Arhgap5 Rho GTPase-activating protein 5 in Rattus norvegicus

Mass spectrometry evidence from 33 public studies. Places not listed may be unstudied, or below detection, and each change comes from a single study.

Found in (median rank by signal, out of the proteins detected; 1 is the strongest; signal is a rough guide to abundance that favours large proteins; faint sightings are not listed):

- frontal cortex; no. 1300 of 5800 (2 studies, 820 to 1900)
- hippocampus; no. 1600 of 8000 (3 studies, 1500 to 3100)
- spinal cord; no. 1500 of 6700 (2 studies, 220 to 2800)
- neurointermediate lobe of pituitary; no. 2000 of 7400 (2 studies, 1600 to 2400)
- cardiomyocytes; no. 1900 of 4800 (2 studies, 1600 to 2200)
- cardiac fibroblasts; no. 1600 of 2800 (1 study)
- heart primordium; no. 2600 of 7200 (1 study)
- trigeminal ganglion; no. 2100 of 4800 (1 study)
- medial prefrontal cortex; no. 2100 of 4500 (1 study)
- medial amygdala; no. 2100 of 4500 (1 study)
- brain; no. 2500 of 6100 (2 studies, 2400 to 2600)
- heart; no. 2700 of 6700 (1 study)
- cortical neurons; no. 2300 of 4700 (1 study)
- primitive heart tube; no. 2900 of 7100 (1 study)
- R28 cells; no. 2300 of 4200 (1 study)
- cerebellum molecular layer; no. 2500 of 5100 (1 study)
- cerebral cortex; no. 2200 of 3900 (1 study)
- cerebellar white matter; no. 2700 of 4900 (1 study)
- cultured neuronal cells; no. 3000 of 6300 (1 study)
- oligodendrocyte precursor cells; no. 2300 of 3400 (1 study)
- right ventricle; no. 3100 of 5300 (1 study)
- nucleus accumbens; no. 3400 of 5900 (2 studies, 1700 to 5100)
- INS-1E cells; no. 4700 of 10000 (1 study)
- left ventricle; no. 3500 of 5400 (1 study)
- bone marrow mesenchymal stromal cells; no. 4100 of 7300 (1 study)
- right atrium; no. 3700 of 5700 (1 study)
- left atrium; no. 3700 of 5600 (1 study)
- kidney; no. 4600 of 7600 (2 studies, 4300 to 4900)

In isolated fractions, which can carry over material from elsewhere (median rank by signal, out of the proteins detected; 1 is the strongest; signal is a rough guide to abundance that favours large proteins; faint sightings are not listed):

- frontal cortex, synaptosomes; no. 820 of 6700 (1 study)
- L6 myoblasts, membranes; no. 1500 of 6200 (1 study)

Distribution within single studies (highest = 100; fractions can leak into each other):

- fractions of INS-1E cells: cytoplasm 100, whole 34, nucleus 9, membranes 8

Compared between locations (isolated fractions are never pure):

- cardiac fibroblasts vs cardiomyocytes [Rattus norvegicus]: 2.2x higher (n=3)
- cytoplasm vs total lysate [Rattus norvegicus INS-1E cells]: 2.3x higher (n=3)
- membrane fraction vs total lysate [Rattus norvegicus INS-1E cells]: 4.9x lower (n=3)
- nucleus vs total lysate [Rattus norvegicus INS-1E cells]: 4x lower (n=3)

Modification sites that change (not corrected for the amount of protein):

- S1196 phosphorylation (A0A0G2K7N9): myocardial hypertrophy and fibrosis model vs control [rat cardiac cells in an in vitro model of myocardial hypertrophy and fibrosis]: 2.5x higher (n=3)
- S1218 phosphorylation (Q6TUE6): hyperosmotic stress vs untreated [differentiated rat L6 myotubes]: 1.7x lower (n=3)
- S968 phosphorylation (A0A0G2K7N9): myocardial hypertrophy and fibrosis model vs control [rat cardiac cells in an in vitro model of myocardial hypertrophy and fibrosis]: 2.2x lower (n=3)